# Methanococcus maripaludis rpl4 (Large ribosomal subunit protein uL4)

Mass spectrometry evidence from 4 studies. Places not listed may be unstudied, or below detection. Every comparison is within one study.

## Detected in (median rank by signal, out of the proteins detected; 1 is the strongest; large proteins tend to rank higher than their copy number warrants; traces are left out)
- cultured cells — #56 of 710 (4 studies, 38 to 66)
- cultured cells (Methanococcus maripaludis with Desulfovibrio vulgaris) — #160 of 3000 (1 study)

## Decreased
- HR2 coculture sample 1000 vs ancestral coculture — syntrophic coculture of Methanococcus maripaludis and Desulfovibrio vulgaris — 1.8× (n=5)